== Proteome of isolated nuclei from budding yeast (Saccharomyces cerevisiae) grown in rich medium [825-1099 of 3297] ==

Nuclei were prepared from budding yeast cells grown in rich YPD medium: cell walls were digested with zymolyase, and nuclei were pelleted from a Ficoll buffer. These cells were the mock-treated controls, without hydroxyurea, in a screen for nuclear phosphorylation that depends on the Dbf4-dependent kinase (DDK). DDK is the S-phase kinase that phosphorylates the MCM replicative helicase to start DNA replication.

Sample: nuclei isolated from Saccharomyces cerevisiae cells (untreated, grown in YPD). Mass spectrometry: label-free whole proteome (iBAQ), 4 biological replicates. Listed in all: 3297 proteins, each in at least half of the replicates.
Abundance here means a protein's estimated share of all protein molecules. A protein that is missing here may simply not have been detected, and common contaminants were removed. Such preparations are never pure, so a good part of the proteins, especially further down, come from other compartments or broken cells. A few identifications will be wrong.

825. MHR1: 0.015%, known location: nucleus and mitochondrion
826. YKR070W: 0.015%, known location: mitochondrion
827. BRX1: 0.015%, known location: nucleus and nucleolus
828. CAJ1: 0.015%
829. UFD2: 0.015%, known location: cytoplasm and nucleus
830. CPA2: 0.015%, known location: cytoplasm
831. IMP4: 0.015%, known location: nucleus and nucleolus
832. GCD11: 0.015%, known location: cytoplasm and cytosol
833. RNR1: 0.015%, known location: cytoplasm
834. NTF2: 0.015%, known location: cytoplasm
835. HOG1: 0.015%, known location: cytoplasm and nucleus
836. CDC37: 0.015%, known location: cytoplasm
837. TCD1: 0.015%, known location: mitochondrion
838. SEY1: 0.015%, known location: endoplasmic reticulum
839. ARP5: 0.015%, known location: nucleus
840. RRP7: 0.015%, known location: nucleus and nucleolus
841. SHE10: 0.015%, known location: mitochondrion
842. UTP8: 0.015%, known location: nucleus and nucleolus
843. MRP49: 0.015%, known location: mitochondrion
844. RHO2: 0.015%, known location: cell membrane
845. CYT2: 0.015%, known location: mitochondrion
846. FAP7: 0.015%, known location: cytoplasm and nucleus
847. CDC60: 0.015%, known location: cytoplasm
848. CCT2: 0.015%, known location: cytoplasm
849. CLC1: 0.015%, known location: cytoplasmic vesicle membrane and membrane
850. YNL247W: 0.015%
851. CAF20: 0.015%, known location: cytoplasm
852. PRE7: 0.015%, known location: cytoplasm and nucleus
853. COX1: 0.015%, known location: mitochondrion
854. MRPL16: 0.015%, known location: mitochondrion
855. BNA1: 0.015%, known location: cytoplasm and nucleus
856. PUP2: 0.015%, known location: cytoplasm and nucleus
857. MRS6: 0.015%
858. GDI1: 0.015%, known location: cytoplasm
859. PMT1: 0.015%, known location: endoplasmic reticulum
860. SAM37: 0.015%, known location: mitochondrion
861. SCJ1: 0.015%, known location: endoplasmic reticulum
862. MDM38: 0.015%, known location: mitochondrion
863. ARX1: 0.014%, known location: cytoplasm and nucleus
864. IMG1: 0.014%, known location: mitochondrion
865. GPI16: 0.014%, known location: endoplasmic reticulum
866. SPN1: 0.014%, known location: nucleus
867. ARC15: 0.014%, known location: cytoplasm and cytoskeleton
868. YOR020W-A: 0.014%, known location: mitochondrion
869. ARC18: 0.014%, known location: cytoplasm and cytoskeleton
870. SGT2: 0.014%, known location: cytoplasm
871. HSP82: 0.014%, known location: cytoplasm
872. HCR1: 0.014%, known location: cytoplasm
873. BUD20: 0.014%, known location: nucleus and cytoplasm
874. MRPL38: 0.014%, known location: mitochondrion
875. MPP10: 0.014%, known location: nucleus and nucleolus
876. ALD4: 0.014%, known location: mitochondrion
877. LEU9: 0.014%, known location: mitochondrion
878. FMP41: 0.014%, known location: mitochondrion
879. MAS1: 0.014%, known location: mitochondrion
880. KRI1: 0.014%, known location: nucleus and nucleolus
881. SSB2: 0.014%, known location: cytoplasm
882. RPB7: 0.014%, known location: nucleus and cytoplasm
883. CLU1: 0.014%, known location: cytoplasm
884. MNN9: 0.014%, known location: endoplasmic reticulum and Golgi
885. RPN5: 0.014%
886. TIM21: 0.014%, known location: mitochondrion
887. MRPL44: 0.014%, known location: mitochondrion
888. GLT1: 0.014%
889. SEC28: 0.014%, known location: cytoplasm and Golgi
890. CCT8: 0.014%, known location: cytoplasm
891. RSC58: 0.014%, known location: nucleus
892. SMI1: 0.014%, known location: nucleus
893. ENT3: 0.014%, known location: cytoplasm and Golgi
894. CDC31: 0.014%, known location: nucleus and cytoplasm
895. MCK1: 0.014%
896. MRPL28: 0.014%, known location: mitochondrion
897. SRP101: 0.014%, known location: endoplasmic reticulum
898. RPL16A: 0.014%, known location: cytoplasm
899. NUP57: 0.014%, known location: nucleus and nuclear pore complex
900. YDR381C-A: 0.014%, known location: mitochondrion
901. MRPS28: 0.013%, known location: mitochondrion
902. SPE3: 0.013%
903. CAB1: 0.013%, known location: cytoplasm and nucleus
904. HEM3: 0.013%
905. AIM36: 0.013%, known location: mitochondrion
906. HXT1: 0.013%, known location: membrane
907. LCL2: 0.013%
908. TOA2: 0.013%, known location: cytoplasm and nucleus
909. APE3: 0.013%, known location: vacuole
910. DPS1: 0.013%, known location: cytoplasm
911. PET123: 0.013%, known location: mitochondrion
912. INO80: 0.013%, known location: nucleus
913. KTR1: 0.013%, known location: Golgi
914. AIM41: 0.013%, known location: mitochondrion
915. MRPL32: 0.013%, known location: mitochondrion
916. ALG9: 0.013%, known location: endoplasmic reticulum
917. FRE1: 0.013%, known location: cell membrane
918. NOP16: 0.013%, known location: nucleus and nucleolus
919. RSC6: 0.013%, known location: nucleus
920. SLC1: 0.013%, known location: lipid droplet
921. RBA50: 0.013%, known location: cytoplasm
922. CDC11: 0.013%, known location: membrane and bud neck
923. CHD1: 0.013%, known location: nucleus
924. CAP2: 0.013%, known location: cytoplasm and cytoskeleton
925. YMC1: 0.013%, known location: mitochondrion
926. TRM1: 0.013%, known location: mitochondrion and nucleus
927. KSH1: 0.013%, known location: endoplasmic reticulum and Golgi
928. XPT1: 0.013%, known location: cytoplasm
929. EFM4: 0.013%, known location: cytoplasm
930. YDL157C: 0.013%, known location: mitochondrion
931. RSC4: 0.013%, known location: nucleus
932. UTP9: 0.013%, known location: nucleus and nucleolus
933. PRM15: 0.013%, known location: cytoplasm and nucleus
934. YJL055W: 0.013%
935. RSM27: 0.013%, known location: mitochondrion
936. STE24: 0.013%, known location: endoplasmic reticulum
937. MRP7: 0.013%, known location: mitochondrion
938. ELF1: 0.013%, known location: nucleus
939. COX15: 0.013%, known location: mitochondrion
940. MGR3: 0.013%, known location: mitochondrion
941. NBR9: 0.013%, known location: cytoplasm
942. IES1: 0.013%, known location: nucleus
943. TCB3: 0.013%, known location: cell membrane and endoplasmic reticulum
944. DLD1: 0.012%, known location: mitochondrion
945. RPC17: 0.012%, known location: nucleus
946. HXT7/HXT6: 0.012%, known location: membrane
947. ARO10: 0.012%, known location: cytoplasm
948. GET4: 0.012%, known location: cytoplasm
949. ATG27: 0.012%, known location: cytoplasmic vesicle membrane and Golgi
950. MGR1: 0.012%, known location: mitochondrion
951. MAD2: 0.012%, known location: nucleus
952. KAP95: 0.012%, known location: cytoplasm and nucleus
953. NOP4: 0.012%, known location: nucleus and nucleolus
954. PET10: 0.012%, known location: lipid droplet and membrane
955. TMA20: 0.012%, known location: cytoplasm
956. DEF1: 0.012%, known location: cytoplasm and nucleus
957. EMC10: 0.012%, known location: endoplasmic reticulum
958. ERG29: 0.012%, known location: endoplasmic reticulum
959. BET1: 0.012%, known location: Golgi and endoplasmic reticulum
960. TAF9: 0.012%, known location: nucleus
961. IFA38: 0.012%, known location: endoplasmic reticulum
962. DOG2/DOG1: 0.012%
963. NSA2: 0.012%, known location: nucleus and nucleolus
964. PWP1: 0.012%
965. EMC2: 0.012%, known location: endoplasmic reticulum
966. EFG1: 0.012%, known location: nucleus and nucleolus
967. YPR172W: 0.012%, known location: cytoplasm and nucleus
968. BCH1: 0.012%, known location: Golgi
969. AAT2: 0.012%, known location: cytoplasm and peroxisome
970. LSM4: 0.012%, known location: nucleus and cytoplasm
971. TUB3: 0.012%, known location: cytoplasm and cytoskeleton
972. CCW14: 0.012%, known location: secreted and cell wall
973. ITC1: 0.012%, known location: nucleus
974. RPT3: 0.012%, known location: cytoplasm and nucleus
975. NIP1: 0.012%, known location: cytoplasm
976. SCO2: 0.012%, known location: mitochondrion
977. BIO2: 0.012%, known location: mitochondrion
978. SUI2: 0.012%, known location: cytoplasm and cytosol
979. UTP15: 0.012%, known location: nucleus and nucleolus
980. NRD1: 0.012%, known location: nucleus
981. YGL082W: 0.012%, known location: cytoplasm and nucleus
982. UBP6: 0.012%
983. PRS1: 0.012%, known location: cytoplasm
984. EDE1: 0.012%, known location: cytoplasm
985. OMS1: 0.012%, known location: mitochondrion
986. OXA1: 0.012%, known location: mitochondrion
987. SHP1: 0.012%, known location: nucleus and cytoplasm
988. YDL124W: 0.012%, known location: cytoplasm and nucleus
989. RPN2: 0.012%
990. COQ1: 0.012%, known location: mitochondrion
991. UFD1: 0.012%
992. SSQ1: 0.012%, known location: mitochondrion
993. MRPL33: 0.011%, known location: mitochondrion
994. RET3: 0.011%, known location: cytoplasm and Golgi
995. MRP10: 0.011%, known location: mitochondrion
996. CHA1: 0.011%, known location: mitochondrion
997. PBI2: 0.011%, known location: cytoplasm
998. SEC31: 0.011%, known location: cytoplasmic vesicle and copii-coated vesicle membrane
999. COQ5: 0.011%, known location: mitochondrion
1000. EMP47: 0.011%, known location: Golgi and endoplasmic reticulum
1001. HSP78: 0.011%, known location: mitochondrion
1002. RVS167: 0.011%, known location: cytoplasm and cytoskeleton
1003. TBF1: 0.011%, known location: nucleus and chromosome
1004. AYR1: 0.011%, known location: lipid droplet and mitochondrion
1005. YDR391C: 0.011%, known location: cytoplasm and nucleus
1006. SEC21: 0.011%, known location: cytoplasm and Golgi
1007. DRS1: 0.011%, known location: nucleus and nucleolus
1008. TPA1: 0.011%, known location: nucleus
1009. YBR126W-A: 0.011%, known location: endoplasmic reticulum and membrane
1010. PRS3: 0.011%, known location: cytoplasm
1011. YIP3: 0.011%, known location: Golgi and peroxisome
1012. GDA1: 0.011%, known location: Golgi
1013. TCP1: 0.011%, known location: cytoplasm
1014. MRP4: 0.011%, known location: mitochondrion
1015. GAS5: 0.011%, known location: secreted and cell wall
1016. UGP1: 0.011%
1017. NOP53: 0.011%, known location: nucleus and nucleolus
1018. DIP2: 0.011%, known location: nucleus and nucleolus
1019. REX2: 0.011%, known location: mitochondrion
1020. SVP26: 0.011%, known location: Golgi
1021. AIM6: 0.011%
1022. HPM1: 0.011%, known location: cytoplasm and nucleus
1023. GET1: 0.011%, known location: endoplasmic reticulum and Golgi
1024. TIM22: 0.011%, known location: mitochondrion
1025. MIT1: 0.011%, known location: cytoplasm and nucleus
1026. RRF1: 0.011%, known location: mitochondrion
1027. YER156C: 0.011%
1028. MAK16: 0.011%, known location: nucleus
1029. ENO1: 0.011%, known location: cytoplasm
1030. BDF1: 0.011%, known location: nucleus
1031. SRP102: 0.011%, known location: endoplasmic reticulum
1032. CCT4: 0.011%, known location: cytoplasm
1033. SSO2: 0.011%, known location: membrane
1034. APS3: 0.011%, known location: Golgi and cytoplasmic vesicle membrane
1035. MTF1: 0.011%, known location: mitochondrion
1036. YMR130W: 0.011%
1037. YCR087C-A: 0.011%, known location: nucleus and nucleolus
1038. KRE2: 0.011%, known location: Golgi
1039. STT3: 0.011%, known location: endoplasmic reticulum
1040. UTP11: 0.011%, known location: nucleus and nucleolus
1041. SDA1: 0.011%, known location: nucleus and nucleolus
1042. MRPL10: 0.011%, known location: mitochondrion
1043. TOA1: 0.011%, known location: cytoplasm and nucleus
1044. SIM1: 0.011%, known location: secreted and cell wall
1045. YDR286C: 0.01%
1046. VTC2: 0.01%, known location: vacuole and cytoplasm
1047. DNM1: 0.01%, known location: mitochondrion
1048. IES6: 0.01%, known location: nucleus
1049. RFC1: 0.01%, known location: nucleus
1050. RPD3: 0.01%, known location: cytoplasm and nucleus
1051. STH1: 0.01%, known location: nucleus
1052. UBC6: 0.01%, known location: endoplasmic reticulum
1053. REI1: 0.01%, known location: cytoplasm
1054. PLP2: 0.01%, known location: cytoplasm
1055. ESS1: 0.01%, known location: cytoplasm and nucleus
1056. ECM31: 0.01%
1057. TMA46: 0.01%, known location: cytoplasm
1058. MRP17: 0.01%, known location: mitochondrion
1059. SAM50: 0.01%, known location: mitochondrion
1060. ENP1: 0.01%, known location: cytoplasm and nucleus
1061. RRP15: 0.01%, known location: nucleus and nucleolus
1062. MOT1: 0.01%, known location: mitochondrion and nucleus
1063. ERG4: 0.01%, known location: endoplasmic reticulum
1064. YNL108C: 0.01%
1065. ATP23: 0.01%, known location: mitochondrion
1066. ATM1: 0.01%, known location: mitochondrion
1067. GLK1: 0.01%
1068. GCN20: 0.01%
1069. AIM2: 0.01%, known location: cytoplasm
1070. DYS1: 0.01%
1071. RLI1: 0.01%, known location: cytoplasm and nucleus
1072. CMS1: 0.01%, known location: nucleus
1073. POM152: 0.01%, known location: nucleus and nuclear pore complex
1074. HMG1: 0.01%, known location: endoplasmic reticulum and nucleus
1075. CSR1: 0.01%, known location: cytoplasm and microsome
1076. SMC3: 0.01%, known location: nucleus and chromosome
1077. TED1: 0.01%, known location: endoplasmic reticulum
1078. PHO86: 0.01%, known location: membrane
1079. AFG3: 0.01%, known location: mitochondrion
1080. CDC34: 0.01%, known location: cytoplasm and nucleus
1081. GRX1: 0.01%, known location: cytoplasm and nucleus
1082. VMA22: 0.0099%
1083. SCS7: 0.0099%, known location: endoplasmic reticulum
1084. ADE3: 0.0099%, known location: cytoplasm and nucleus
1085. OST3: 0.0099%, known location: endoplasmic reticulum
1086. ATX1: 0.0099%, known location: cytoplasm
1087. ARO8: 0.0098%, known location: cytoplasm
1088. YOR1: 0.0098%, known location: cell membrane
1089. AAT1: 0.0098%, known location: mitochondrion
1090. HFD1: 0.0098%, known location: lipid droplet and mitochondrion
1091. MZM1: 0.0097%, known location: mitochondrion
1092. EXG2: 0.0097%, known location: cell membrane
1093. RIM2: 0.0097%, known location: mitochondrion
1094. CCP1: 0.0097%, known location: mitochondrion
1095. RFC5: 0.0097%, known location: nucleus
1096. YGK1: 0.0097%
1097. RSM25: 0.0097%, known location: mitochondrion
1098. RSP5: 0.0097%, known location: cytoplasm and nucleus
1099. FTR1: 0.0097%, known location: membrane